**Effect of host ovariectomy on MM134 lobular carcinoma mammary xenografts in mice**

MM134 is an estrogen receptor-positive human invasive lobular breast carcinoma line, grown here as tumours inside mouse milk ducts. Removing the host's ovaries eliminates the main source of circulating estrogen, so ovariectomised mice were compared with intact mice, both on control chow. Whole tumours were analysed, so mouse mammary stroma and blood contribute to the measurements.

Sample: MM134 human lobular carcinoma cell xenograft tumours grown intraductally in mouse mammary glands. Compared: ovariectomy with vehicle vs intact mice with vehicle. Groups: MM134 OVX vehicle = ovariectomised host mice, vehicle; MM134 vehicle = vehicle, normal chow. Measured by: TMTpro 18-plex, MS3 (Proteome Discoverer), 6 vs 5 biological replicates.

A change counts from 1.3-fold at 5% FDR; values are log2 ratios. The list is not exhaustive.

Of 8793 proteins compared, 3 were higher and 40 lower in “MM134 OVX vehicle” than in “MM134 vehicle”.

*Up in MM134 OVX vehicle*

| gene name | accession | protein name | organism | log2 ratio | replicates agreeing |
| --- | --- | --- | --- | --- | --- |
| Egfr | Q01279 | Epidermal growth factor receptor | Mus musculus | +1.2 | 6/6 |
| Pgm5 | Q8BZF8 | Phosphoglucomutase-like protein 5 | Mus musculus | +1.1 | 6/6 |
| DYNC1I1 | O14576 | Cytoplasmic dynein 1 intermediate chain 1 | Homo sapiens | +1.0 | 6/6 |

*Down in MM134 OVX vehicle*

| gene | accession | protein | matched species | log2 ratio | replicates agreeing |
| --- | --- | --- | --- | --- | --- |
| PDZK1 | Q5T2W1 | Na(+)/H(+) exchange regulatory cofactor NHE-RF3 | Homo sapiens | -3.4 | 6/6 |
| SMCO3 | A2RU48 | Single-pass membrane and coiled-coil domain-containing protein 3 | Homo sapiens | -3.0 | 6/6 |
| Pdzk1 | Q9JIL4 | Na(+)/H(+) exchange regulatory cofactor NHE-RF3 | Mus musculus | -3.0 | 6/6 |
| STC2 | O76061 | Stanniocalcin-2 | Homo sapiens | -2.4 | 6/6 |
| MAPT | P10636 | Microtubule-associated protein tau | Homo sapiens | -2.1 | 6/6 |
| QPCTL | Q9NXS2 | Glutaminyl-peptide cyclotransferase-like protein | Homo sapiens | -2.1 | 3/3 |
| Ltbp2 | O08999 | Latent-transforming growth factor beta-binding protein 2 | Mus musculus | -1.5 | 6/6 |
| BRI3BP | Q8WY22 | BRI3-binding protein | Homo sapiens | -1.5 | 6/6 |
| MKI67 | P46013 | Proliferation marker protein Ki-67 | Homo sapiens | -1.5 | 6/6 |
| GINS4 | Q9BRT9 | DNA replication complex GINS protein SLD5 | Homo sapiens | -1.5 | 6/6 |
| Col12a1 | Q60847 | Collagen alpha-1(XII) chain | Mus musculus | -1.5 | 6/6 |
| EFNB1 | P98172 | Ephrin-B1 | Homo sapiens | -1.4 | 6/6 |
| UHRF1 | Q96T88 | E3 ubiquitin-protein ligase UHRF1 | Homo sapiens | -1.4 | 6/6 |
| PBK | Q96KB5 | Lymphokine-activated killer T-cell-originated protein kinase | Homo sapiens | -1.3 | 6/6 |
| TACC3 | Q9Y6A5 | Transforming acidic coiled-coil-containing protein 3 | Homo sapiens | -1.3 | 6/6 |
| H1-2 | P16403 | Histone H1.2 | Homo sapiens | -1.2 | 6/6 |
| TK1 | P04183 | Thymidine kinase, cytosolic | Homo sapiens | -1.2 | 6/6 |
| NCAPG | Q9BPX3 | Condensin complex subunit 3 | Homo sapiens | -1.2 | 6/6 |
| TPBG | Q13641 | Trophoblast glycoprotein | Homo sapiens | -1.2 | 6/6 |
| MGLL | Q99685 | Monoglyceride lipase | Homo sapiens | -1.2 | 6/6 |
| TOP2A | P11388 | DNA topoisomerase 2-alpha | Homo sapiens | -1.2 | 6/6 |
| CTDSPL2 | Q05D32 | CTD small phosphatase-like protein 2 | Homo sapiens | -1.2 | 6/6 |
| TRIP13 | Q15645 | Pachytene checkpoint protein 2 homolog | Homo sapiens | -1.1 | 6/6 |
| NASP | P49321 | Nuclear autoantigenic sperm protein | Homo sapiens | -1.1 | 6/6 |
| STMN1 | P16949 | Stathmin | Homo sapiens | -1.1 | 6/6 |
| RPS3A | P61247 | Small ribosomal subunit protein eS1 | Homo sapiens | -1.1 | 6/6 |
| ZNF703 | Q9H7S9 | Zinc finger protein 703 | Homo sapiens | -1.0 | 6/6 |
| NCAPD2 | Q15021 | Condensin complex subunit 1 | Homo sapiens | -1.0 | 6/6 |
| DCTPP1 | Q9H773 | dCTP pyrophosphatase 1 | Homo sapiens | -1.0 | 6/6 |
| KIF11 | P52732 | Kinesin-like protein KIF11 | Homo sapiens | -1.0 | 6/6 |
| WDHD1 | O75717 | WD repeat and HMG-box DNA-binding protein 1 | Homo sapiens | -1.0 | 6/6 |
| FLNA | P21333 | Filamin-A | Homo sapiens | -1.0 | 6/6 |
| KPNA2 | P52292 | Importin subunit alpha-1 | Homo sapiens | -1.0 | 6/6 |
| JPT1 | Q9UK76 | Jupiter microtubule associated homolog 1 | Homo sapiens | -0.9 | 6/6 |
| HMGB3 | O15347 | High mobility group protein B3 | Homo sapiens | -0.9 | 6/6 |
| RPS18 | P62269 | Small ribosomal subunit protein uS13 | Homo sapiens | -0.9 | 6/6 |
| CD99 | P14209 | CD99 antigen | Homo sapiens | -0.9 | 6/6 |
| PGP | A6NDG6 | Glycerol-3-phosphate phosphatase | Homo sapiens | -0.7 | 6/6 |
| AKR7A3 | O95154 | Aldo-keto reductase family 7 member A3 | Homo sapiens | -0.7 | 6/6 |
| PABPC4 | Q13310 | Polyadenylate-binding protein 4 | Homo sapiens | -0.7 | 6/6 |

Classic estrogen-responsive genes fall after ovariectomy, including PDZK1, STC2, MAPT and ZNF703, together with proliferation markers such as MKI67, TOP2A, TK1, UHRF1 and condensin subunits, consistent with estrogen-driven tumour growth. Mouse Pdzk1 also drops, pointing to a hormonal response in the host gland, and the few increases are mostly mouse proteins such as murinoglobulin-1, complement C8 beta and Egfr.